**Bacillus subtilis Transcriptional regulatory protein YvrH (yvrH)**

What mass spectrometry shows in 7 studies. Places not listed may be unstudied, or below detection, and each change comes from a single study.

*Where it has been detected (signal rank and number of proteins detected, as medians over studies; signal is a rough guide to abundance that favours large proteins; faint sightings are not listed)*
* pellicle biofilm; #1100 of 2500 (1 study)
* cultured cells; #870 of 1700 (6 studies, 740 to 1000)

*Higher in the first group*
* 3% ethanol (60 min) vs untreated — Bacillus subtilis PY79 wild-type cells — 1.7-fold (n=3)
* 3% ethanol (60 min) vs untreated, in stressosome deletion strain — Bacillus subtilis PY79 cells with clean deletion of rsbRA-rsbS and all other stressosome components — 2.1-fold (n=3)